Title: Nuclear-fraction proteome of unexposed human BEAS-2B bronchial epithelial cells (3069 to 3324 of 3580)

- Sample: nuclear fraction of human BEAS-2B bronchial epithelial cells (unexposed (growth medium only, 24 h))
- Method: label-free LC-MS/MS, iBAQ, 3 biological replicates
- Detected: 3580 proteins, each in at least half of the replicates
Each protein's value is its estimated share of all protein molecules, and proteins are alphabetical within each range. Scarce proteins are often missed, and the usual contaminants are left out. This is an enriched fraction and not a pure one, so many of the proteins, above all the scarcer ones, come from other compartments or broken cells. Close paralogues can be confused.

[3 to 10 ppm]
Gene	Description	Usual location
ACAD11	Acyl-CoA dehydrogenase family member 11	peroxisome and mitochondrion
ACBD3	Golgi resident protein GCP60	Golgi and mitochondrion
ACBD5	Acyl-CoA-binding domain-containing protein 5	peroxisome
ADGRE5	Adhesion G protein-coupled receptor E5	cell membrane and secreted
ADSL	Adenylosuccinate lyase	
ADSS2	Adenylosuccinate synthetase isozyme 2	cytoplasm and mitochondrion
ALDH1B1	Aldehyde dehydrogenase X, mitochondrial	mitochondrion
ALG9	Alpha-1,2-mannosyltransferase ALG9	endoplasmic reticulum
ARB2A	Cotranscriptional regulator ARB2A	nucleus and cytoplasm
ARFGEF2	Brefeldin A-inhibited guanine nucleotide-exchange protein 2	cytoplasm and membrane
ARHGAP1	Rho GTPase-activating protein 1	cytoplasm
ARHGEF12	Rho guanine nucleotide exchange factor 12	cytoplasm and membrane
ATG9A	Autophagy-related protein 9A	preautophagosomal structure membrane and cytoplasmic vesicle
ATP2B1	Plasma membrane calcium-transporting ATPase 1	cell membrane and basolateral cell membrane
ATP6AP1	V-type proton ATPase subunit S1	endoplasmic reticulum and cytoplasmic vesicle
ATR	Serine/threonine-protein kinase ATR	nucleus and chromosome
ATRX	Transcriptional regulator ATRX	nucleus and chromosome
BASP1	Brain acid soluble protein 1	cell membrane and cell projection
BCAM	Basal cell adhesion molecule	cell membrane
BCKDHA	2-oxoisovalerate dehydrogenase subunit alpha, mitochondrial	mitochondrion
BICC1	Protein bicaudal C homolog 1	cytoplasm
BRD9	Bromodomain-containing protein 9	nucleus
BTBD16	BTB/POZ domain-containing protein 16	
CDC45	Cell division control protein 45 homolog	nucleus and chromosome
CDK5	Cyclin-dependent kinase 5	cytoplasm and nucleus
CENPE	Centromere-associated protein E	chromosome and centromere
CENPI	Centromere protein I	nucleus and chromosome
CHMP7	Charged multivesicular body protein 7	cytoplasm and nucleus
CNOT11	CCR4-NOT transcription complex subunit 11	cytoplasm and nucleus
CNOT6L/CNOT6	CCR4-NOT transcription complex subunit 6-like	cytoplasm and nucleus
COP1	E3 ubiquitin-protein ligase COP1	nucleus and cytoplasm
COPG2	Coatomer subunit gamma-2	cytoplasm and cytosol
CSNK1E	Casein kinase I isoform epsilon	cytoplasm and nucleus
CYP1B1	Cytochrome P450 1B1	endoplasmic reticulum and microsome membrane
DBR1	Lariat debranching enzyme	nucleus
DDX31	ATP-dependent DNA helicase DDX31	nucleus and nucleolus
DGCR8	Microprocessor complex subunit DGCR8	nucleus and nucleolus
DHX35	Probable ATP-dependent RNA helicase DHX35	
DNAJC10	DnaJ homolog subfamily C member 10	endoplasmic reticulum
DNMBP	Dynamin-binding protein	cytoplasm and Golgi
DOCK7	Dedicator of cytokinesis protein 7	cell projection and axon
DSG2	Desmoglein-2	cell membrane and cell junction
ECE1	Endothelin-converting enzyme 1	cell membrane
ECSIT	Evolutionarily conserved signaling intermediate in Toll pathway, mitochondrial	cytoplasm and nucleus
EFL1	Elongation factor-like GTPase 1	
EGFR	Epidermal growth factor receptor	cell membrane and endoplasmic reticulum
EHHADH	Peroxisomal bifunctional enzyme	peroxisome
EPB41L1	Band 4.1-like protein 1	cytoplasm and cytoskeleton
ERCC4	DNA repair endonuclease XPF	nucleus and chromosome
ERCC5	DNA excision repair protein ERCC-5	nucleus and chromosome
ERICH1	Glutamate-rich protein 1	
ESYT2	Extended synaptotagmin-2	cell membrane and endoplasmic reticulum
EVPL	Envoplakin	cell junction and desmosome
EXOC6	Exocyst complex component 6	cytoplasm and perinuclear region
FAM120B	Constitutive coactivator of peroxisome proliferator-activated receptor gamma	nucleus
FAM83D	Protein FAM83D	cytoplasm and cytoskeleton
FARP2	FERM, ARHGEF and pleckstrin domain-containing protein 2	
FBLIM1	Filamin-binding LIM protein 1	cell junction and focal adhesion
FBXO11	F-box only protein 11	nucleus and chromosome
FER	Tyrosine-protein kinase Fer	cytoplasm and cytoskeleton
FLYWCH1	FLYWCH-type zinc finger-containing protein 1	nucleus and chromosome
FNDC3A	Fibronectin type-III domain-containing protein 3A	Golgi
FOXRED1	FAD-dependent oxidoreductase domain-containing protein 1	mitochondrion
FRMD6	FERM domain-containing protein 6	cytoplasm and cell membrane
FSD1	Fibronectin type III and SPRY domain-containing protein 1	cytoplasm and cytoskeleton
GAK	Cyclin-G-associated kinase	cytoplasm and perinuclear region
GBE1	1,4-alpha-glucan-branching enzyme	
GGA2	ADP-ribosylation factor-binding protein GGA2	Golgi and endosome membrane
GIT2	ARF GTPase-activating protein GIT2	
GLB1	Beta-galactosidase	lysosome and cytoplasm
GNAI1	Guanine nucleotide-binding protein G(i) subunit alpha-1	nucleus and cytoplasm
GOLGA3	Golgin subfamily A member 3	cytoplasm and Golgi
GOLGB1	Golgin subfamily B member 1	Golgi
GOLM1	Golgi membrane protein 1	Golgi
GOPC	Golgi-associated PDZ and coiled-coil motif-containing protein	cytoplasm and Golgi
GRK2	Beta-adrenergic receptor kinase 1	cytoplasm and cell membrane
GTF2IRD1	General transcription factor II-I repeat domain-containing protein 1	nucleus
GTSE1	G2 and S phase-expressed protein 1	cytoplasm and cytoskeleton
HAUS2	HAUS augmin-like complex subunit 2	cytoplasm and cytoskeleton
HAUS6	HAUS augmin-like complex subunit 6	cytoplasm and cytoskeleton
HCFC2	Host cell factor 2	cytoplasm and nucleus
HEATR3	HEAT repeat-containing protein 3	
HK2	Hexokinase-2	mitochondrion and cytoplasm
HPRT1	Hypoxanthine-guanine phosphoribosyltransferase	cytoplasm
HUWE1	E3 ubiquitin-protein ligase HUWE1	cytoplasm and nucleus
IDH2	Isocitrate dehydrogenase [NADP], mitochondrial	mitochondrion
IFIT5	Interferon-induced protein with tetratricopeptide repeats 5	cell projection and ruffle membrane
IGBP1	Immunoglobulin-binding protein 1	cytoplasm
ISG20L2	Interferon-stimulated 20 kDa exonuclease-like 2	nucleus and nucleolus
ITGAV	Integrin alpha-V	cell membrane and cell junction
JADE2	E3 ubiquitin-protein ligase Jade-2	
KANSL1	KAT8 regulatory NSL complex subunit 1	nucleus and chromosome
KANSL2	KAT8 regulatory NSL complex subunit 2	nucleus and mitochondrion
KCMF1	E3 ubiquitin-protein ligase KCMF1	cytoplasm and late endosome
KIF13B	Kinesin-like protein KIF13B	cytoplasm and cytoskeleton
LMO7	LIM domain only protein 7	
LONP2	Lon protease homolog 2, peroxisomal	peroxisome
LRCH1	Leucine-rich repeat and calponin homology domain-containing protein 1	cytoplasm
LSG1	Large subunit GTPase 1 homolog	cytoplasm and endoplasmic reticulum
LSR	Lipolysis-stimulated lipoprotein receptor	cell membrane and cell junction
LTN1	E3 ubiquitin-protein ligase listerin	cytoplasm and cytosol
MAGI3	Membrane-associated guanylate kinase, WW and PDZ domain-containing protein 3	cell membrane and cell junction
MAN1A2	Mannosyl-oligosaccharide 1,2-alpha-mannosidase IB	Golgi
MAP4K5	Mitogen-activated protein kinase kinase kinase kinase 5	cytoplasm
MAVS	Mitochondrial antiviral-signaling protein	mitochondrion and peroxisome
MCM10	Protein MCM10 homolog	nucleus
MCM8	DNA helicase MCM8	nucleus and chromosome
MCMBP	Mini-chromosome maintenance complex-binding protein	nucleus
MED13L	Mediator of RNA polymerase II transcription subunit 13-like	nucleus
METTL2A	tRNA N(3)-cytidine methyltransferase METTL2A	cytoplasm
MIA2	Melanoma inhibitory activity protein 2	endoplasmic reticulum
MINK1	Misshapen-like kinase 1	cytoplasm and postsynaptic density
MISP	Mitotic interactor and substrate of PLK1	cell junction and focal adhesion
MITD1	MIT domain-containing protein 1	late endosome membrane and midbody
MKRN2	E3 ubiquitin-protein ligase makorin-2	cytoplasm and nucleus
MMUT	Methylmalonyl-CoA mutase, mitochondrial	mitochondrion and cytoplasm
MRTFA	Myocardin-related transcription factor A	cytoplasm and nucleus
MTM1	Myotubularin	cytoplasm and cell membrane
MTMR1	Phosphatidylinositol-3-phosphate phosphatase MTMR1	cell membrane and cytoplasm
MTMR12	Myotubularin-related protein 12	cytoplasm and sarcoplasmic reticulum
MTMR2	Phosphatidylinositol-3,5-bisphosphate 3-phosphatase MTMR2	cytoplasm and early endosome membrane
MUS81	Structure-specific endonuclease subunit MUS81	nucleus and nucleolus
NAB1	NGFI-A-binding protein 1	nucleus
NACC2	Nucleus accumbens-associated protein 2	nucleus
NAE1	NEDD8-activating enzyme E1 regulatory subunit	cell membrane
NAPRT	Nicotinate phosphoribosyltransferase	cytoplasm and cytosol
NCKIPSD	NCK-interacting protein with SH3 domain	nucleus
NEXN	Nexilin	cytoplasm and cytoskeleton
NPAT	Protein NPAT	nucleus and cajal body
NT5DC2	5'-nucleotidase domain-containing protein 2	cytoplasm
NTHL1	Endonuclease III-like protein 1	nucleus and mitochondrion
NVL	Nuclear valosin-containing protein-like	nucleus and nucleoplasm
OCRL	Inositol polyphosphate 5-phosphatase OCRL	cytoplasmic vesicle and phagosome membrane
OSBP	Oxysterol-binding protein 1	cytoplasm and cytosol
P3H4	Endoplasmic reticulum protein SC65	endoplasmic reticulum
PCGF5	Polycomb group RING finger protein 5	nucleus and nucleoplasm
PCYOX1	Prenylcysteine oxidase 1	lysosome
PDE12	2',5'-phosphodiesterase 12	mitochondrion
PFAS	Phosphoribosylformylglycinamidine synthase	cytoplasm
PGM2	Phosphopentomutase	cytoplasm and cytosol
PGS1	CDP-diacylglycerol--glycerol-3-phosphate 3-phosphatidyltransferase, mitochondrial	mitochondrion
PHF12	PHD finger protein 12	nucleus
PHF19	PHD finger protein 19	nucleus
PIK3C2A	Phosphatidylinositol 4-phosphate 3-kinase C2 domain-containing subunit alpha	cell membrane and cytoplasmic vesicle
PIK3R1	Phosphatidylinositol 3-kinase regulatory subunit alpha	
PIPSL	Putative PIP5K1A and PSMD4-like protein	cytoplasm
PITRM1	Presequence protease, mitochondrial	mitochondrion
PKN3	Serine/threonine-protein kinase N3	nucleus and cytoplasm
PLEKHA2	Pleckstrin homology domain-containing family A member 2	cytoplasm and cell membrane
POLG2	DNA polymerase subunit gamma-2	mitochondrion
POLRMT	DNA-directed RNA polymerase, mitochondrial	mitochondrion
PPAT	Amidophosphoribosyltransferase	
PRCP	Lysosomal Pro-X carboxypeptidase	lysosome
PRDM15	PR domain zinc finger protein 15	nucleus
PRKAG1	5'-AMP-activated protein kinase subunit gamma-1	
PRPF18	Pre-mRNA-splicing factor 18	nucleus
PRR12	Proline-rich protein 12	nucleus and postsynaptic density
PRRC2B	Protein PRRC2B	
PTCD1	Pentatricopeptide repeat-containing protein 1, mitochondrial	mitochondrion
PTGES2	Prostaglandin E synthase 2	Golgi and cytoplasm
PTPN12	Tyrosine-protein phosphatase non-receptor type 12	cytoplasm and cell junction
PTPN14	Tyrosine-protein phosphatase non-receptor type 14	cytoplasm and cytoskeleton
PTPN6	Tyrosine-protein phosphatase non-receptor type 6	cytoplasm and nucleus
PXDN	Peroxidasin homolog	secreted and extracellular space
RAB11FIP1	Rab11 family-interacting protein 1	recycling endosome and cytoplasmic vesicle
RASAL2	Ras GTPase-activating protein nGAP	
RBL1	Retinoblastoma-like protein 1	nucleus
RBM47	RNA-binding protein 47	nucleus and cytoplasm
RFTN1	Raftlin	cell membrane and cytoplasm
RMI1	RecQ-mediated genome instability protein 1	nucleus
RNPEP	Aminopeptidase B	secreted
RRN3	RNA polymerase I-specific transcription initiation factor RRN3	nucleus and nucleolus
RSBN1	Lysine-specific demethylase 9	nucleus
RTN3	Reticulon-3	endoplasmic reticulum and Golgi
SAAL1	Protein SAAL1	nucleus
SAMD4B	Protein Smaug homolog 2	cytoplasm and nucleus
SAMD9	Sterile alpha motif domain-containing protein 9	cytoplasm
SCAF1	Splicing factor, arginine/serine-rich 19	nucleus
SCARB2	Lysosome membrane protein 2	lysosome
SEC14L2	SEC14-like protein 2	cytoplasm and nucleus
SEC24A	Protein transport protein Sec24A	cytoplasmic vesicle and copii-coated vesicle membrane
SERPINB5	Serpin B5	secreted and extracellular space
SETDB1	Histone-lysine N-methyltransferase SETDB1	nucleus and cytoplasm
SETX	Probable helicase senataxin	nucleus and nucleoplasm
SGTA	Small glutamine-rich tetratricopeptide repeat-containing protein alpha	cytoplasm and nucleus
SIN3B	Paired amphipathic helix protein Sin3b	nucleus
SIX5	Homeobox protein SIX5	cytoplasm and nucleus
SLC1A3	Excitatory amino acid transporter 1	cell membrane
SLC25A19	Mitochondrial thiamine pyrophosphate carrier	mitochondrion
SLC25A51/SLC25A52	Mitochondrial nicotinamide adenine dinucleotide transporter SLC25A51	mitochondrion
SLC38A5	Sodium-coupled neutral amino acid transporter 5	cell membrane
SLX4	Structure-specific endonuclease subunit SLX4	nucleus
SLX4IP	Protein SLX4IP	
SMARCAL1	SWI/SNF-related matrix-associated actin-dependent regulator of chromatin subfamily A-like protein 1	nucleus
SMG6	Telomerase-binding protein EST1A	nucleus and nucleolus
SNAP29	Synaptosomal-associated protein 29	cytoplasm and Golgi
SP110	Sp110 nuclear body protein	nucleus
SPAST	Spastin	membrane and endoplasmic reticulum
SPG21	Maspardin	cytoplasm and cytosol
SPTY2D1	Protein SPT2 homolog	nucleus and nucleolus
STAMBPL1	AMSH-like protease	
STAP2	Signal-transducing adaptor protein 2	cytoplasm
STAT2	Signal transducer and activator of transcription 2	cytoplasm and nucleus
STX10	Syntaxin-10	Golgi
STXBP2	Syntaxin-binding protein 2	
STXBP4	Syntaxin-binding protein 4	cytoplasm
SVIL	Supervillin	cell membrane and cytoplasm
SWAP70	Switch-associated protein 70	cytoplasm and cell membrane
SYNJ1	Synaptojanin-1	cytoplasm and perinuclear region
TAOK2	Serine/threonine-protein kinase TAO2	cytoplasmic vesicle membrane and cytoplasm
TAP1	Antigen peptide transporter 1	endoplasmic reticulum
TASOR	Protein TASOR	nucleus and chromosome
TBK1	Serine/threonine-protein kinase TBK1	cytoplasm
TBRG4	FAST kinase domain-containing protein 4	mitochondrion
TCAF1	TRPM8 channel-associated factor 1	cell membrane
TCF20	Transcription factor 20	nucleus
TENT2	Poly(A) RNA polymerase GLD2	cytoplasm and nucleus
TGFB1	Transforming growth factor beta-1 proprotein	secreted and extracellular space
THAP12	52 kDa repressor of the inhibitor of the protein kinase	
TIPIN	TIMELESS-interacting protein	cytoplasm and nucleus
TNIP1	TNFAIP3-interacting protein 1	cytoplasm and nucleus
TPP2	Tripeptidyl-peptidase 2	cytoplasm and nucleus
TRIM11	E3 ubiquitin-protein ligase TRIM11	cytoplasm and nucleus
TRPS1	Zinc finger transcription factor Trps1	nucleus
UBA5	Ubiquitin-like modifier-activating enzyme 5	cytoplasm and nucleus
UGDH	UDP-glucose 6-dehydrogenase	
UPF2	Regulator of nonsense transcripts 2	cytoplasm and perinuclear region
USP19	Ubiquitin carboxyl-terminal hydrolase 19	endoplasmic reticulum
USP28	Ubiquitin carboxyl-terminal hydrolase 28	nucleus and nucleoplasm
USP46/USP12	Ubiquitin carboxyl-terminal hydrolase 46	cytoplasm
UTRN	Utrophin	postsynaptic cell membrane and cytoplasm
VIPAS39	Spermatogenesis-defective protein 39 homolog	cytoplasm and cytoplasmic vesicle
VPS33B	Vacuolar protein sorting-associated protein 33B	late endosome membrane and lysosome
VPS35L	VPS35 endosomal protein-sorting factor-like	membrane and endosome
VPS52	Vacuolar protein sorting-associated protein 52 homolog	Golgi and endosome membrane
VTI1B	Vesicle transport through interaction with t-SNAREs homolog 1B	early endosome membrane and late endosome membrane
WDR26	WD repeat-containing protein 26	cytoplasm and nucleus
WDR37	WD repeat-containing protein 37	cytoplasm and nucleus
WNK1	Serine/threonine-protein kinase WNK1	cytoplasm and nucleus
WRN	Bifunctional 3'-5' exonuclease/ATP-dependent helicase WRN	nucleus and nucleolus
XPO7	Exportin-7	cytoplasm and nucleus
XRN1	5'-3' exoribonuclease 1	cytoplasm
ZBTB11	Zinc finger and BTB domain-containing protein 11	nucleus and nucleolus
ZBTB14	Zinc finger and BTB domain-containing protein 14	nucleus
ZBTB38	Zinc finger and BTB domain-containing protein 38	nucleus and chromosome
ZBTB9	Zinc finger and BTB domain-containing protein 9	nucleus
ZC3H7A	Zinc finger CCCH domain-containing protein 7A	nucleus
ZC3H7B	Zinc finger CCCH domain-containing protein 7B	nucleus
ZKSCAN8	Zinc finger protein with KRAB and SCAN domains 8	nucleus
ZNF316	Zinc finger protein 316	nucleus
ZNF574	Zinc finger protein 574	nucleus
ZNF618	Zinc finger protein 618	nucleus and chromosome
ZNF654	Zinc finger protein 654	nucleus
ZNHIT6	Box C/D snoRNA protein 1	
ZW10	Centromere/kinetochore protein zw10 homolog	cytoplasm and endoplasmic reticulum
ZZZ3	ZZ-type zinc finger-containing protein 3	nucleus